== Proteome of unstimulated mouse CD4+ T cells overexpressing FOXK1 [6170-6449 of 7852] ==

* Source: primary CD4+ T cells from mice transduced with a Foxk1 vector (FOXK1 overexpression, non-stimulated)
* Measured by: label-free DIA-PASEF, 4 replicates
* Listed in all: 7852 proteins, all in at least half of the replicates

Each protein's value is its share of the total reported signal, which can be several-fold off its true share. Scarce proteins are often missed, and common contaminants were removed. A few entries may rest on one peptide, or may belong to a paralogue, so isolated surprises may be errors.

Gene	Protein	Amount (ppm)	Seen in
Irf8	Interferon regulatory factor 8	10	4/4
Mthfsd	Methenyltetrahydrofolate synthase domain-containing protein	10	4/4
Saysd1	SAYSvFN domain-containing protein 1	9.9	4/4
Ptbp2	Polypyrimidine tract-binding protein 2	9.9	4/4
Dus4l	tRNA-dihydrouridine(20a/20b) synthase [NAD(P)+]-like	9.9	4/4
Txndc16	Thioredoxin domain-containing protein 16	9.9	4/4
Q8K207	Uncharacterized protein C1orf21 homolog	9.9	4/4
Gm10778	Predicted gene 10778	9.9	4/4
Ubn2	Ubinuclein-2	9.9	4/4
Dtl	Denticleless protein homolog	9.9	4/4
Tmem259	Membralin	9.9	4/4
Med28	Mediator of RNA polymerase II transcription subunit 28	9.9	4/4
Map3k8	Mitogen-activated protein kinase kinase kinase 8	9.9	4/4
Wdr45b	WD repeat domain phosphoinositide-interacting protein 3	9.9	4/4
Aplf	Aprataxin and PNK-like factor	9.9	4/4
Cdk5rap2	CDK5 regulatory subunit-associated protein 2	9.9	4/4
Slc31a1	High affinity copper uptake protein 1	9.8	4/4
Ncf4	Neutrophil cytosol factor 4	9.8	4/4
Alg11	GDP-Man:Man(3)GlcNAc(2)-PP-Dol alpha-1,2-mannosyltransferase	9.8	4/4
Hgfac	Hepatocyte growth factor activator serine protease	9.8	4/4
Iqsec1	IQ motif and SEC7 domain-containing protein 1	9.8	4/4
Csrp2	Cysteine and glycine-rich protein 2	9.8	4/4
Trim11	E3 ubiquitin-protein ligase TRIM11	9.8	4/4
Atg101	Autophagy-related protein 101	9.8	4/4
Stk3	Serine/threonine-protein kinase 3	9.8	4/4
Recql5	ATP-dependent DNA helicase Q5	9.8	4/4
Tstd3	Thiosulfate sulfurtransferase/rhodanese-like domain-containing protein 3	9.7	4/4
Atp6v0a1	V-type proton ATPase 116 kDa subunit a 1	9.7	4/4
Rad54b	DNA repair and recombination protein RAD54B	9.7	4/4
Aida	Axin interactor, dorsalization-associated protein	9.7	4/4
Mospd3	Motile sperm domain-containing protein 3	9.7	4/4
Eogt	EGF domain-specific O-linked N-acetylglucosamine transferase	9.7	4/4
Trim59	Tripartite motif-containing protein 59	9.7	4/4
Rlig1	RNA ligase 1	9.7	4/4
Fbxl20	F-box/LRR-repeat protein 20	9.7	4/4
Cd69	Early activation antigen CD69	9.7	4/4
Ppt2	Lysosomal thioesterase PPT2	9.7	4/4
Zfp91	E3 ubiquitin-protein ligase ZFP91	9.7	4/4
Calhm2	Calcium homeostasis modulator protein 2	9.7	4/4
Dpy30	Protein dpy-30 homolog	9.7	4/4
Srek1ip1	Protein SREK1IP1	9.7	4/4
Cd160	CD160 antigen	9.7	4/4
Dock9	Dedicator of cytokinesis 9	9.7	4/4
Supt20	SPT20 SAGA complex component	9.7	4/4
Tefm	Transcription elongation factor, mitochondrial	9.7	4/4
Dhx40	Probable ATP-dependent RNA helicase DHX40	9.6	4/4
Ubr3	E3 ubiquitin-protein ligase UBR3	9.6	4/4
Eif2ak4	eIF-2-alpha kinase GCN2	9.6	4/4
Elmod2	ELMO domain-containing protein 2	9.6	4/4
Panx1	Pannexin-1	9.6	4/4
Commd8	COMM domain-containing protein 8	9.6	4/4
Adat3	Probable inactive tRNA-specific adenosine deaminase-like protein 3	9.6	4/4
Fpgs	Folylpolyglutamate synthase, mitochondrial	9.6	4/4
Map3k1	Mitogen-activated protein kinase kinase kinase 1	9.6	4/4
Ankrd50	Ankyrin repeat domain 50	9.6	4/4
Cdin1	CDAN1-interacting nuclease 1	9.6	4/4
Elof1	Transcription elongation factor 1 homolog	9.6	4/4
Urgcp	Up-regulator of cell proliferation	9.6	4/4
Galnt3	Polypeptide N-acetylgalactosaminyltransferase 3	9.5	4/4
Plekhg2	Pleckstrin homology domain-containing family G member 2	9.5	4/4
Cep20	Centrosomal protein 20	9.5	4/4
Zfp180	Zinc finger protein 180	9.5	4/4
Cfap410	Cilia- and flagella-associated protein 410	9.5	4/4
Hexim2	Protein HEXIM2	9.5	4/4
Gpat4	Glycerol-3-phosphate acyltransferase 4	9.5	4/4
Slc39a14	Metal cation symporter ZIP14	9.5	4/4
Mnd1	Meiotic nuclear division protein 1 homolog	9.5	4/4
Zfp36l3	mRNA decay activator protein ZFP36L3	9.5	2/4
Kat2a	Histone acetyltransferase KAT2A	9.5	4/4
Ccdc117	Coiled-coil domain-containing protein 117	9.5	4/4
Tnip2	TNFAIP3-interacting protein 2	9.5	4/4
Tor2a	Torsin-2A	9.4	4/4
Serinc1	Serine incorporator 1	9.4	4/4
Cklf	Chemokine-like factor	9.4	3/4
Gabarapl1	Gamma-aminobutyric acid receptor-associated protein-like 1	9.4	3/4
Abcb10	ATP-binding cassette sub-family B member 10, mitochondrial	9.4	4/4
Fah	Fumarylacetoacetase	9.4	4/4
Cenpi	Centromere protein I	9.4	4/4
Gpatch2	G patch domain-containing protein 2	9.4	3/4
Mafk	Transcription factor MafK	9.4	4/4
Ero1b	ERO1-like protein beta	9.4	4/4
Gtpbp10	GTP-binding protein 10	9.4	4/4
Cenatac	Centrosomal AT-AC splicing factor	9.4	3/4
Ttc39c	Tetratricopeptide repeat protein 39C	9.4	4/4
Tank	TRAF family member-associated NF-kappa-B activator	9.4	4/4
Fam185a	Protein FAM185A	9.4	4/4
Pigo	GPI ethanolamine phosphate transferase 3, catalytic subunit	9.3	4/4
Tmem222	Transmembrane protein 222	9.3	4/4
Aktip	AKT-interacting protein	9.3	4/4
Mfn2	Mitofusin-2	9.3	4/4
Ubap1	Ubiquitin-associated protein 1	9.3	4/4
Fkbp11	Peptidyl-prolyl cis-trans isomerase FKBP11	9.3	4/4
Glrx2	Glutaredoxin-2, mitochondrial	9.3	4/4
Mier3	Mesoderm induction early response protein 3	9.3	4/4
Gramd1b	Protein Aster-B	9.3	4/4
Ddhd2	Triacylglycerol hydrolase DDHD2	9.3	4/4
Bckdhb	2-oxoisovalerate dehydrogenase subunit beta, mitochondrial	9.3	4/4
Tepsin	AP-4 complex accessory subunit Tepsin	9.3	4/4
Lsm5	U6 snRNA-associated Sm-like protein LSm5	9.2	4/4
Kat14	Cysteine-rich protein 2-binding protein	9.2	4/4
Runx2	Runt-related transcription factor	9.2	4/4
Tpm2	Tropomyosin beta chain	9.2	4/4
Ing5	Inhibitor of growth protein 5	9.2	4/4
Twsg1	Twisted gastrulation protein homolog 1	9.2	4/4
Cep128	Centrosomal protein of 128 kDa	9.2	4/4
Scai	Protein SCAI	9.2	4/4
Tespa1	Protein TESPA1	9.2	4/4
Lfng	Beta-1,3-N-acetylglucosaminyltransferase lunatic fringe	9.2	4/4
Mppe1	Metallophosphoesterase 1	9.2	4/4
Ripk2	Receptor-interacting serine/threonine-protein kinase 2	9.2	4/4
Flcn	Folliculin	9.2	4/4
Mfsd6	Major facilitator superfamily domain containing 6	9.2	4/4
Zfp64	Zinc finger protein 64	9.2	4/4
Fam118a	Protein FAM118A	9.1	4/4
Dennd4a	DENN/MADD domain containing 4A	9.1	4/4
Ankrd11	Ankyrin repeat domain-containing protein 11	9.1	4/4
Minpp1	Multiple inositol polyphosphate phosphatase 1	9.1	4/4
Cers6	Ceramide synthase 6	9.1	4/4
Ube3d	E3 ubiquitin-protein ligase E3D	9.1	4/4
Myl10	Myosin, light chain 10, regulatory	9.1	4/4
Ofd1	Centriole and centriolar satellite protein OFD1	9.1	4/4
Per1	Period circadian protein homolog 1	9.1	4/4
Trim41	E3 ubiquitin-protein ligase TRIM41	9.1	4/4
Klhdc3	Kelch domain-containing protein 3	9.1	4/4
Mbtd1	MBT domain-containing protein 1	9.1	4/4
Natd1	Protein NATD1	9.1	4/4
Slc39a11	Zinc transporter ZIP11	9.1	4/4
Lmtk2	Serine/threonine-protein kinase LMTK2	9	4/4
Ckap4	Cytoskeleton-associated protein 4	9	4/4
Lin37	Protein lin-37 homolog	9	4/4
Borcs6	BLOC-1-related complex subunit 6	9	4/4
Tmem245	Transmembrane protein 245	9	4/4
Fndc3a	Fibronectin type-III domain-containing protein 3A	9	4/4
Batf	Basic leucine zipper transcriptional factor ATF-like	9	4/4
Pbx2	Pre-B-cell leukemia transcription factor 2	9	4/4
Rfx5	DNA-binding protein Rfx5	9	4/4
Cyp2s1	Cytochrome P450 2S1	9	4/4
Shprh	E3 ubiquitin-protein ligase SHPRH	9	4/4
Polr3h	DNA-directed RNA polymerase III subunit RPC8	9	4/4
Herc2	E3 ubiquitin-protein ligase HERC2	9	4/4
Afdn	Afadin	9	4/4
Tmub1	Transmembrane and ubiquitin-like domain-containing protein 1	9	4/4
Bfar	Bifunctional apoptosis regulator	9	4/4
Arln	Sarcoplasmic/endoplasmic reticulum calcium ATPase regulator ARLN	9	4/4
Abhd16a	Phosphatidylserine lipase ABHD16A	9	4/4
Jak2	Tyrosine-protein kinase JAK2	9	4/4
Shtn1	Shootin-1	9	3/4
Kif1c	Kinesin-like protein KIF1C	9	4/4
Zbtb2	Zinc finger and BTB domain containing 2	9	4/4
Resf1	Retroelement silencing factor 1	9	4/4
Lyset	Lysosomal enzyme trafficking factor	9	4/4
Itpripl1	Inositol 1,4,5-trisphosphate receptor-interacting protein-like 1	8.9	4/4
Lztr1	Leucine-zipper-like transcriptional regulator 1	8.9	4/4
Polr1h	DNA-directed RNA polymerase I subunit RPA12	8.9	4/4
Grn	Progranulin	8.9	4/4
Aggf1	Angiogenic factor with G patch and FHA domains 1	8.9	4/4
Zswim8	Zinc finger SWIM domain-containing protein 8	8.9	4/4
Lrr1	Leucine-rich repeat protein 1	8.9	4/4
Pole4	DNA polymerase epsilon subunit 4	8.9	4/4
Plcg2	1-phosphatidylinositol 4,5-bisphosphate phosphodiesterase gamma-2	8.9	4/4
Metap1d	Methionine aminopeptidase 1D, mitochondrial	8.8	3/4
Gpr68	G-protein coupled receptor 68	8.8	4/4
Als2	Alsin	8.8	4/4
Uvssa	UV-stimulated scaffold protein A	8.8	4/4
Pygm	Glycogen phosphorylase, muscle form	8.8	4/4
Nfxl1	Nuclear transcription factor, X-box binding-like 1	8.8	4/4
Meak7	MTOR-associated protein MEAK7	8.8	4/4
Ndor1	NADPH-dependent diflavin oxidoreductase 1	8.8	4/4
Smad1	Mothers against decapentaplegic homolog 1	8.8	4/4
Polr3e	DNA-directed RNA polymerase III subunit RPC5	8.8	4/4
Fars2	Phenylalanine--tRNA ligase, mitochondrial	8.8	4/4
Tcf3	Transcription factor 3	8.8	4/4
Tsen15	tRNA splicing endonuclease subunit 15	8.8	4/4
Gtpbp3	5-taurinomethyluridine-[tRNA] synthase subunit GTPB3, mitochondrial	8.8	4/4
Ccdc174	Coiled-coil domain-containing protein 174	8.8	4/4
Tmem154	Transmembrane protein 154	8.8	4/4
Slc30a9	Proton-coupled zinc antiporter SLC30A9, mitochondrial	8.8	4/4
Dus1l	tRNA-dihydrouridine(16/17) synthase [NAD(P)(+)]-like	8.8	4/4
Epg5	Ectopic P granules protein 5 homolog	8.8	4/4
Mettl4	N(6)-adenine-specific methyltransferase METTL4	8.8	4/4
Tmem59	Transmembrane protein 59	8.8	4/4
Maoa	Amine oxidase [flavin-containing] A	8.8	4/4
Hmgn1	Non-histone chromosomal protein HMG-14	8.7	4/4
Uchl1	Ubiquitin carboxyl-terminal hydrolase isozyme L1	8.7	4/4
Dhrsx	Polyprenol dehydrogenase	8.7	4/4
P2rx4	ATP receptor	8.7	4/4
Ifitm2	Interferon-induced transmembrane protein 2	8.7	4/4
Paat	ATPase PAAT	8.7	4/4
N4bp1	NEDD4-binding protein 1	8.7	4/4
Dmxl1	DmX-like protein 1	8.7	4/4
Trnau1ap	tRNA selenocysteine 1-associated protein 1	8.7	4/4
Fbxw9	F-box and WD-40 domain protein 9	8.7	4/4
Acbd5	Acyl-CoA-binding domain-containing protein 5	8.7	4/4
Rbl2	Retinoblastoma-like protein 2	8.7	4/4
Arl6	ADP-ribosylation factor-like protein 6	8.7	4/4
Rbbp9	Serine hydrolase RBBP9	8.7	4/4
Cd1d1	Antigen-presenting glycoprotein CD1d1	8.7	4/4
Bnip2	BCL2/adenovirus E1B 19 kDa protein-interacting protein 2	8.7	4/4
Chst12	Carbohydrate sulfotransferase 12	8.7	4/4
Lmo4	LIM domain transcription factor LMO4	8.7	4/4
Taf1b	TATA box-binding protein-associated factor RNA polymerase I subunit B	8.7	4/4
Fam98c	Family with sequence similarity 98, member C	8.7	4/4
Cd86	T-lymphocyte activation antigen CD86	8.7	4/4
Fam234a	Protein FAM234A	8.7	4/4
Dnajc16	DnaJ homolog subfamily C member 16	8.7	4/4
Tada3	Transcriptional adapter 3	8.7	4/4
Atp8a1	Phospholipid-transporting ATPase	8.6	4/4
Zscan26	Zinc finger and SCAN domain-containing protein 26	8.6	4/4
Bloc1s1	Biogenesis of lysosome-related organelles complex 1 subunit 1	8.6	4/4
Rab32	Ras-related protein Rab-32	8.6	4/4
Tbrg1	Transforming growth factor beta regulator 1	8.6	4/4
Xaf1	XIAP-associated factor 1	8.6	4/4
Mettl15	12S rRNA N(4)-cytidine methyltransferase METTL15	8.6	4/4
Traf7	E3 ubiquitin-protein ligase TRAF7	8.6	4/4
Akap1	A-kinase anchor protein 1, mitochondrial	8.6	4/4
Slc7a6	Y+L amino acid transporter 2	8.6	4/4
Prkag2	5'-AMP-activated protein kinase subunit gamma-2	8.6	4/4
Hmbox1	Homeobox-containing protein 1	8.6	4/4
Ttyh3	Protein tweety homolog 3	8.6	4/4
Dctd	Deoxycytidylate deaminase	8.6	4/4
Bahd1	Bromo adjacent homology domain-containing 1 protein	8.6	4/4
Pkp1	Plakophilin-1	8.6	4/4
Ube2j2	Ubiquitin-conjugating enzyme E2 J2	8.6	4/4
Ankrd54	Ankyrin repeat domain-containing protein 54	8.6	4/4
Acad12	Acyl-Coenzyme A dehydrogenase family, member 12	8.6	3/4
Laptm5	Lysosomal-associated transmembrane protein 5	8.6	4/4
Fitm2	Acyl-coenzyme A diphosphatase FITM2	8.6	4/4
Nudt1	Oxidized purine nucleoside triphosphate hydrolase	8.6	4/4
Irak1	Interleukin-1 receptor-associated kinase 1	8.5	4/4
2310061I04Rik	RIKEN cDNA 2310061I04 gene	8.5	4/4
Tsen34	tRNA-splicing endonuclease subunit Sen34	8.5	4/4
Lipt1	Lipoyl amidotransferase LIPT1, mitochondrial	8.5	4/4
Pgap1	GPI inositol-deacylase	8.5	4/4
Sp4	Transcription factor Sp4	8.5	4/4
H13	Histocompatibility 13	8.5	4/4
Snx4	Sorting nexin-4	8.5	4/4
Anapc16	Anaphase-promoting complex subunit 16	8.5	4/4
Zhx2	Zinc fingers and homeoboxes protein 2	8.5	4/4
Isca1	Iron-sulfur cluster assembly 1 homolog, mitochondrial	8.5	4/4
Atg16l2	Protein Atg16l2	8.4	4/4
Ap5z1	AP-5 complex subunit zeta-1	8.4	4/4
Casp8ap2	CASP8-associated protein 2	8.4	4/4
Gpbp1l1	Vasculin-like protein 1	8.4	4/4
Osbpl2	Oxysterol-binding protein-related protein 2	8.4	4/4
Fyco1	FYVE and coiled-coil domain-containing protein 1	8.4	4/4
Lrrc14	Leucine-rich repeat-containing protein 14	8.4	4/4
Peak1	Inactive tyrosine-protein kinase PEAK1	8.4	4/4
Nckipsd	NCK-interacting protein with SH3 domain	8.4	4/4
Pibf1	Progesterone immunomodulatory binding factor 1	8.4	4/4
Rbsn	Rabenosyn-5	8.4	4/4
Slc25a35	Solute carrier family 25 member 35	8.4	4/4
Tab2	TGF-beta-activated kinase 1 and MAP3K7-binding protein 2	8.4	4/4
Bicral	BRD4-interacting chromatin-remodeling complex-associated protein-like	8.4	4/4
Dnajb2	DnaJ homolog subfamily B member 2	8.4	4/4
Fut8	Alpha-(1,6)-fucosyltransferase	8.4	4/4
Hmgxb4	HMG box domain containing 4	8.4	4/4
Ncoa1	Nuclear receptor coactivator 1	8.3	4/4
Zzz3	ZZ-type zinc finger-containing protein 3	8.3	4/4
Trav4-3	T cell receptor alpha variable 4D-3	8.3	4/4
mt-Nd2	NADH-ubiquinone oxidoreductase chain 2	8.3	4/4
Slx4	Structure-specific endonuclease subunit SLX4	8.3	4/4
Tmem181a	Transmembrane protein 181A	8.3	4/4
Polr3g	DNA-directed RNA polymerase III subunit RPC7	8.3	4/4
Fam210b	Protein FAM210B, mitochondrial	8.3	4/4
Atxn7l1	Ataxin 7-like 1	8.3	4/4
Nlrc5	Protein NLRC5	8.3	4/4
Pias2	E3 SUMO-protein ligase PIAS2	8.3	4/4
Spata2	Spermatogenesis-associated protein 2	8.3	4/4
Gpr89	Golgi pH regulator	8.3	4/4
Synpo	Synaptopodin	8.3	4/4
Ssbp4	Single stranded DNA binding protein 4	8.3	4/4
Sco1	Protein SCO1 homolog, mitochondrial	8.2	4/4
Pycr1	Pyrroline-5-carboxylate reductase 1, mitochondrial	8.2	4/4
Slc20a1	Sodium-dependent phosphate transporter 1	8.2	4/4
Tsc22d2	TSC22 domain family protein 2	8.2	4/4
Ap1ar	AP1AR	8.2	4/4
Slc39a6	Zinc transporter ZIP6	8.2	4/4
Cfl2	Cofilin-2	8.2	4/4
Arfgap3	ADP-ribosylation factor GTPase-activating protein 3	8.2	4/4
Wwox	WW domain-containing oxidoreductase	8.2	4/4